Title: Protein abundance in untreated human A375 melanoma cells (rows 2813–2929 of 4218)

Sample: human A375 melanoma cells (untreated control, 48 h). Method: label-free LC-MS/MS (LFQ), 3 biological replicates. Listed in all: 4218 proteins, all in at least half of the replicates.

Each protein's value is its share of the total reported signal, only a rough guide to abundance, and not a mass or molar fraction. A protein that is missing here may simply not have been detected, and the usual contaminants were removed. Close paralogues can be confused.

{"Gene": "PPIL3", "Accession": "Q9H2H8", "Protein": "Peptidyl-prolyl cis-trans isomerase-like 3", "Share (ppm)": 19, "Found in": "3/3"}
{"Gene": "USP24", "Accession": "Q9UPU5", "Protein": "Ubiquitin carboxyl-terminal hydrolase 24", "Share (ppm)": 19, "Found in": "3/3"}
{"Gene": "TMED2", "Accession": "Q15363", "Protein": "Transmembrane emp24 domain-containing protein 2", "Share (ppm)": 19, "Found in": "3/3"}
{"Gene": "GTF2E2", "Accession": "P29084", "Protein": "Transcription initiation factor IIE subunit beta", "Share (ppm)": 19, "Found in": "2/3"}
{"Gene": "UTP6", "Accession": "Q9NYH9", "Protein": "U3 small nucleolar RNA-associated protein 6 homolog", "Share (ppm)": 19, "Found in": "3/3"}
{"Gene": "ARMT1", "Accession": "Q9H993", "Protein": "Damage-control phosphatase ARMT1", "Share (ppm)": 19, "Found in": "3/3"}
{"Gene": "VTI1B", "Accession": "Q9UEU0", "Protein": "Vesicle transport through interaction with t-SNAREs homolog 1B", "Share (ppm)": 19, "Found in": "2/3"}
{"Gene": "GOPC", "Accession": "Q9HD26", "Protein": "Golgi-associated PDZ and coiled-coil motif-containing protein", "Share (ppm)": 19, "Found in": "3/3"}
{"Gene": "MED20", "Accession": "Q9H944", "Protein": "Mediator of RNA polymerase II transcription subunit 20", "Share (ppm)": 19, "Found in": "3/3"}
{"Gene": "SCAMP2", "Accession": "O15127", "Protein": "Secretory carrier-associated membrane protein 2", "Share (ppm)": 19, "Found in": "3/3"}
{"Gene": "KIF2A", "Accession": "O00139", "Protein": "Kinesin-like protein KIF2A", "Share (ppm)": 19, "Found in": "3/3"}
{"Gene": "ARIH2", "Accession": "O95376", "Protein": "E3 ubiquitin-protein ligase ARIH2", "Share (ppm)": 19, "Found in": "3/3"}
{"Gene": "ITGB5", "Accession": "P18084", "Protein": "Integrin beta-5", "Share (ppm)": 19, "Found in": "3/3"}
{"Gene": "BMI1", "Accession": "P35226", "Protein": "Polycomb complex protein BMI-1", "Share (ppm)": 19, "Found in": "3/3"}
{"Gene": "THEM6", "Accession": "Q8WUY1", "Protein": "Protein THEM6", "Share (ppm)": 19, "Found in": "3/3"}
{"Gene": "WDR75", "Accession": "Q8IWA0", "Protein": "WD repeat-containing protein 75", "Share (ppm)": 19, "Found in": "3/3"}
{"Gene": "DDAH1", "Accession": "O94760", "Protein": "N(G),N(G)-dimethylarginine dimethylaminohydrolase 1", "Share (ppm)": 19, "Found in": "3/3"}
{"Gene": "PPP2R5E", "Accession": "Q16537", "Protein": "Serine/threonine-protein phosphatase 2A 56 kDa regulatory subunit epsilon isoform", "Share (ppm)": 19, "Found in": "3/3"}
{"Gene": "EMC3", "Accession": "Q9P0I2", "Protein": "ER membrane protein complex subunit 3", "Share (ppm)": 19, "Found in": "3/3"}
{"Gene": "PRKACB", "Accession": "P22694", "Protein": "cAMP-dependent protein kinase catalytic subunit beta", "Share (ppm)": 19, "Found in": "3/3"}
{"Gene": "MNAT1", "Accession": "P51948", "Protein": "CDK-activating kinase assembly factor MAT1", "Share (ppm)": 19, "Found in": "3/3"}
{"Gene": "SCAMP1", "Accession": "O15126", "Protein": "Secretory carrier-associated membrane protein 1", "Share (ppm)": 19, "Found in": "3/3"}
{"Gene": "ABCF3", "Accession": "Q9NUQ8", "Protein": "ATP-binding cassette sub-family F member 3", "Share (ppm)": 19, "Found in": "3/3"}
{"Gene": "TRA2A", "Accession": "Q13595", "Protein": "Transformer-2 protein homolog alpha", "Share (ppm)": 19, "Found in": "3/3"}
{"Gene": "TSPAN13", "Accession": "O95857", "Protein": "Tetraspanin-13", "Share (ppm)": 19, "Found in": "3/3"}
{"Gene": "LTN1", "Accession": "O94822", "Protein": "E3 ubiquitin-protein ligase listerin", "Share (ppm)": 19, "Found in": "3/3"}
{"Gene": "EXOC1", "Accession": "Q9NV70", "Protein": "Exocyst complex component 1", "Share (ppm)": 19, "Found in": "3/3"}
{"Gene": "COG7", "Accession": "P83436", "Protein": "Conserved oligomeric Golgi complex subunit 7", "Share (ppm)": 19, "Found in": "3/3"}
{"Gene": "SS18", "Accession": "Q15532", "Protein": "Protein SSXT", "Share (ppm)": 19, "Found in": "3/3"}
{"Gene": "DST", "Accession": "Q03001", "Protein": "Dystonin", "Share (ppm)": 19, "Found in": "3/3"}
{"Gene": "MRPS26", "Accession": "Q9BYN8", "Protein": "Small ribosomal subunit protein mS26", "Share (ppm)": 19, "Found in": "3/3"}
{"Gene": "POLR1B", "Accession": "Q9H9Y6", "Protein": "DNA-directed RNA polymerase I subunit RPA2", "Share (ppm)": 19, "Found in": "3/3"}
{"Gene": "THOC3", "Accession": "Q96J01", "Protein": "THO complex subunit 3", "Share (ppm)": 19, "Found in": "3/3"}
{"Gene": "HOOK3", "Accession": "Q86VS8", "Protein": "Protein Hook homolog 3", "Share (ppm)": 19, "Found in": "3/3"}
{"Gene": "FAM91A1", "Accession": "Q658Y4", "Protein": "Protein FAM91A1", "Share (ppm)": 19, "Found in": "3/3"}
{"Gene": "PNPLA6", "Accession": "Q8IY17", "Protein": "Patatin-like phospholipase domain-containing protein 6", "Share (ppm)": 19, "Found in": "3/3"}
{"Gene": "NR1H3", "Accession": "Q13133", "Protein": "Oxysterols receptor LXR-alpha", "Share (ppm)": 19, "Found in": "3/3"}
{"Gene": "PDPR", "Accession": "Q8NCN5", "Protein": "Pyruvate dehydrogenase phosphatase regulatory subunit, mitochondrial", "Share (ppm)": 19, "Found in": "3/3"}
{"Gene": "ASAH1", "Accession": "Q13510", "Protein": "Acid ceramidase", "Share (ppm)": 19, "Found in": "3/3"}
{"Gene": "STT3B", "Accession": "Q8TCJ2", "Protein": "Dolichyl-diphosphooligosaccharide--protein glycosyltransferase subunit STT3B", "Share (ppm)": 19, "Found in": "3/3"}
{"Gene": "CDC27", "Accession": "P30260", "Protein": "Cell division cycle protein 27 homolog", "Share (ppm)": 19, "Found in": "3/3"}
{"Gene": "MORF4L1", "Accession": "Q9UBU8", "Protein": "Mortality factor 4-like protein 1", "Share (ppm)": 19, "Found in": "3/3"}
{"Gene": "GCC2", "Accession": "Q8IWJ2", "Protein": "GRIP and coiled-coil domain-containing protein 2", "Share (ppm)": 19, "Found in": "3/3"}
{"Gene": "SHCBP1", "Accession": "Q8NEM2", "Protein": "SHC SH2 domain-binding protein 1", "Share (ppm)": 19, "Found in": "3/3"}
{"Gene": "AP1S2", "Accession": "P56377", "Protein": "AP-1 complex subunit sigma-2", "Share (ppm)": 19, "Found in": "3/3"}
{"Gene": "ADISSP", "Accession": "Q9GZN8", "Protein": "Adipose-secreted signaling protein", "Share (ppm)": 18, "Found in": "3/3"}
{"Gene": "NECAP2", "Accession": "Q9NVZ3", "Protein": "Adaptin ear-binding coat-associated protein 2", "Share (ppm)": 18, "Found in": "3/3"}
{"Gene": "ERO1B", "Accession": "Q86YB8", "Protein": "ERO1-like protein beta", "Share (ppm)": 18, "Found in": "3/3"}
{"Gene": "CUL5", "Accession": "Q93034", "Protein": "Cullin-5", "Share (ppm)": 18, "Found in": "3/3"}
{"Gene": "PARP4", "Accession": "Q9UKK3", "Protein": "Protein mono-ADP-ribosyltransferase PARP4", "Share (ppm)": 18, "Found in": "3/3"}
{"Gene": "GNL3L", "Accession": "Q9NVN8", "Protein": "Guanine nucleotide-binding protein-like 3-like protein", "Share (ppm)": 18, "Found in": "3/3"}
{"Gene": "CLASP2", "Accession": "O75122", "Protein": "CLIP-associating protein 2", "Share (ppm)": 18, "Found in": "3/3"}
{"Gene": "CAMSAP2", "Accession": "Q08AD1", "Protein": "Calmodulin-regulated spectrin-associated protein 2", "Share (ppm)": 18, "Found in": "3/3"}
{"Gene": "WDR74", "Accession": "Q6RFH5", "Protein": "WD repeat-containing protein 74", "Share (ppm)": 18, "Found in": "3/3"}
{"Gene": "DPH5", "Accession": "Q9H2P9", "Protein": "Diphthine methyl ester synthase", "Share (ppm)": 18, "Found in": "3/3"}
{"Gene": "SMARCD1", "Accession": "Q96GM5", "Protein": "SWI/SNF-related matrix-associated actin-dependent regulator of chromatin subfamily D member 1", "Share (ppm)": 18, "Found in": "3/3"}
{"Gene": "LPP", "Accession": "Q93052", "Protein": "Lipoma-preferred partner", "Share (ppm)": 18, "Found in": "3/3"}
{"Gene": "VPS39", "Accession": "Q96JC1", "Protein": "Vam6/Vps39-like protein", "Share (ppm)": 18, "Found in": "3/3"}
{"Gene": "ENDOD1", "Accession": "O94919", "Protein": "Endonuclease domain-containing 1 protein", "Share (ppm)": 18, "Found in": "3/3"}
{"Gene": "ACAD9", "Accession": "Q9H845", "Protein": "Complex I assembly factor ACAD9, mitochondrial", "Share (ppm)": 18, "Found in": "3/3"}
{"Gene": "AAAS", "Accession": "Q9NRG9", "Protein": "Aladin", "Share (ppm)": 18, "Found in": "3/3"}
{"Gene": "CLPTM1L", "Accession": "Q96KA5", "Protein": "Lipid scramblase CLPTM1L", "Share (ppm)": 18, "Found in": "3/3"}
{"Gene": "THTPA", "Accession": "Q9BU02", "Protein": "Thiamine-triphosphatase", "Share (ppm)": 18, "Found in": "3/3"}
{"Gene": "PPWD1", "Accession": "Q96BP3", "Protein": "Peptidylprolyl isomerase domain and WD repeat-containing protein 1", "Share (ppm)": 18, "Found in": "3/3"}
{"Gene": "ACTR10", "Accession": "Q9NZ32", "Protein": "Actin-related protein 10", "Share (ppm)": 18, "Found in": "3/3"}
{"Gene": "DIMT1", "Accession": "Q9UNQ2", "Protein": "Dimethyladenosine transferase", "Share (ppm)": 18, "Found in": "3/3"}
{"Gene": "L2HGDH", "Accession": "Q9H9P8", "Protein": "L-2-hydroxyglutarate dehydrogenase, mitochondrial", "Share (ppm)": 18, "Found in": "3/3"}
{"Gene": "PPM1A", "Accession": "P35813", "Protein": "Protein phosphatase 1A", "Share (ppm)": 18, "Found in": "3/3"}
{"Gene": "SPOUT1", "Accession": "Q5T280", "Protein": "28S rRNA (uridine-N(3))-methyltransferase", "Share (ppm)": 18, "Found in": "3/3"}
{"Gene": "ATP6V1D", "Accession": "Q9Y5K8", "Protein": "V-type proton ATPase subunit D", "Share (ppm)": 18, "Found in": "3/3"}
{"Gene": "BLTP3A", "Accession": "Q6BDS2", "Protein": "Bridge-like lipid transfer protein family member 3A", "Share (ppm)": 18, "Found in": "2/3"}
{"Gene": "RBM34", "Accession": "P42696", "Protein": "RNA-binding protein 34", "Share (ppm)": 18, "Found in": "3/3"}
{"Gene": "SHPK", "Accession": "Q9UHJ6", "Protein": "Sedoheptulokinase", "Share (ppm)": 18, "Found in": "3/3"}
{"Gene": "CSNK1A1/CSNK1A1L", "Accession": "P48729", "Protein": "Casein kinase I isoform alpha", "Share (ppm)": 18, "Found in": "3/3"}
{"Gene": "EFL1", "Accession": "Q7Z2Z2", "Protein": "Elongation factor-like GTPase 1", "Share (ppm)": 18, "Found in": "3/3"}
{"Gene": "NDUFA7", "Accession": "O95182", "Protein": "NADH dehydrogenase [ubiquinone] 1 alpha subcomplex subunit 7", "Share (ppm)": 18, "Found in": "3/3"}
{"Gene": "SCYL2", "Accession": "Q6P3W7", "Protein": "SCY1-like protein 2", "Share (ppm)": 18, "Found in": "3/3"}
{"Gene": "DDX31", "Accession": "Q9H8H2", "Protein": "ATP-dependent DNA helicase DDX31", "Share (ppm)": 18, "Found in": "3/3"}
{"Gene": "STX6", "Accession": "O43752", "Protein": "Syntaxin-6", "Share (ppm)": 18, "Found in": "3/3"}
{"Gene": "TUBGCP3", "Accession": "Q96CW5", "Protein": "Gamma-tubulin complex component 3", "Share (ppm)": 18, "Found in": "3/3"}
{"Gene": "COQ8B", "Accession": "Q96D53", "Protein": "Atypical kinase COQ8B, mitochondrial", "Share (ppm)": 18, "Found in": "3/3"}
{"Gene": "DHRS11", "Accession": "Q6UWP2", "Protein": "Dehydrogenase/reductase SDR family member 11", "Share (ppm)": 18, "Found in": "3/3"}
{"Gene": "BTAF1", "Accession": "O14981", "Protein": "TATA-binding protein-associated factor 172", "Share (ppm)": 18, "Found in": "3/3"}
{"Gene": "NMD3", "Accession": "Q96D46", "Protein": "60S ribosomal export protein NMD3", "Share (ppm)": 18, "Found in": "3/3"}
{"Gene": "PURB", "Accession": "Q96QR8", "Protein": "Transcriptional regulator protein Pur-beta", "Share (ppm)": 18, "Found in": "3/3"}
{"Gene": "KIF15", "Accession": "Q9NS87", "Protein": "Kinesin-like protein KIF15", "Share (ppm)": 18, "Found in": "3/3"}
{"Gene": "CCZ1/CCZ1B", "Accession": "P86791", "Protein": "Vacuolar fusion protein CCZ1 homolog", "Share (ppm)": 18, "Found in": "3/3"}
{"Gene": "DUSP3", "Accession": "P51452", "Protein": "Dual specificity protein phosphatase 3", "Share (ppm)": 18, "Found in": "3/3"}
{"Gene": "TARS2", "Accession": "Q9BW92", "Protein": "Threonine--tRNA ligase, mitochondrial", "Share (ppm)": 18, "Found in": "3/3"}
{"Gene": "NAB2", "Accession": "Q15742", "Protein": "NGFI-A-binding protein 2", "Share (ppm)": 18, "Found in": "3/3"}
{"Gene": "VPS37B", "Accession": "Q9H9H4", "Protein": "Vacuolar protein sorting-associated protein 37B", "Share (ppm)": 18, "Found in": "3/3"}
{"Gene": "GID8", "Accession": "Q9NWU2", "Protein": "Glucose-induced degradation protein 8 homolog", "Share (ppm)": 17, "Found in": "3/3"}
{"Gene": "BCAR3", "Accession": "O75815", "Protein": "Breast cancer anti-estrogen resistance protein 3", "Share (ppm)": 17, "Found in": "3/3"}
{"Gene": "POLR3C", "Accession": "Q9BUI4", "Protein": "DNA-directed RNA polymerase III subunit RPC3", "Share (ppm)": 17, "Found in": "3/3"}
{"Gene": "ATP6V0A1", "Accession": "Q93050", "Protein": "V-type proton ATPase 116 kDa subunit a 1", "Share (ppm)": 17, "Found in": "3/3"}
{"Gene": "SH3PXD2A", "Accession": "Q5TCZ1", "Protein": "SH3 and PX domain-containing protein 2A", "Share (ppm)": 17, "Found in": "3/3"}
{"Gene": "P4HA2", "Accession": "O15460", "Protein": "Prolyl 4-hydroxylase subunit alpha-2", "Share (ppm)": 17, "Found in": "3/3"}
{"Gene": "APPL2", "Accession": "Q8NEU8", "Protein": "DCC-interacting protein 13-beta", "Share (ppm)": 17, "Found in": "3/3"}
{"Gene": "TERF2", "Accession": "Q15554", "Protein": "Telomeric repeat-binding factor 2", "Share (ppm)": 17, "Found in": "3/3"}
{"Gene": "MAEA", "Accession": "Q7L5Y9", "Protein": "E3 ubiquitin-protein transferase MAEA", "Share (ppm)": 17, "Found in": "3/3"}
{"Gene": "SUGP1", "Accession": "Q8IWZ8", "Protein": "SURP and G-patch domain-containing protein 1", "Share (ppm)": 17, "Found in": "3/3"}
{"Gene": "ATP6V1F", "Accession": "Q16864", "Protein": "V-type proton ATPase subunit F", "Share (ppm)": 17, "Found in": "3/3"}
{"Gene": "ADPGK", "Accession": "Q9BRR6", "Protein": "ADP-dependent glucokinase", "Share (ppm)": 17, "Found in": "3/3"}
{"Gene": "HMGN1", "Accession": "P05114", "Protein": "Non-histone chromosomal protein HMG-14", "Share (ppm)": 17, "Found in": "2/3"}
{"Gene": "PRKACA", "Accession": "P17612", "Protein": "cAMP-dependent protein kinase catalytic subunit alpha", "Share (ppm)": 17, "Found in": "3/3"}
{"Gene": "LARP7", "Accession": "Q4G0J3", "Protein": "La-related protein 7", "Share (ppm)": 17, "Found in": "3/3"}
{"Gene": "TPP1", "Accession": "O14773", "Protein": "Tripeptidyl-peptidase 1", "Share (ppm)": 17, "Found in": "3/3"}
{"Gene": "ANK3", "Accession": "Q12955", "Protein": "Ankyrin-3", "Share (ppm)": 17, "Found in": "3/3"}
{"Gene": "SLC12A2", "Accession": "P55011", "Protein": "Solute carrier family 12 member 2", "Share (ppm)": 17, "Found in": "3/3"}
{"Gene": "PHIP", "Accession": "Q8WWQ0", "Protein": "PH-interacting protein", "Share (ppm)": 17, "Found in": "3/3"}
{"Gene": "TOX4", "Accession": "O94842", "Protein": "TOX high mobility group box family member 4", "Share (ppm)": 17, "Found in": "3/3"}
{"Gene": "STRN4", "Accession": "Q9NRL3", "Protein": "Striatin-4", "Share (ppm)": 17, "Found in": "3/3"}
{"Gene": "MPHOSPH8", "Accession": "Q99549", "Protein": "M-phase phosphoprotein 8", "Share (ppm)": 17, "Found in": "3/3"}
{"Gene": "MEOX2", "Accession": "P50222", "Protein": "Homeobox protein MOX-2", "Share (ppm)": 17, "Found in": "2/3"}
{"Gene": "ATP2C1", "Accession": "P98194", "Protein": "Calcium-transporting ATPase type 2C member 1", "Share (ppm)": 17, "Found in": "3/3"}
{"Gene": "SMTN", "Accession": "P53814", "Protein": "Smoothelin", "Share (ppm)": 17, "Found in": "3/3"}
{"Gene": "SLC7A1", "Accession": "P30825", "Protein": "High affinity cationic amino acid transporter 1", "Share (ppm)": 17, "Found in": "3/3"}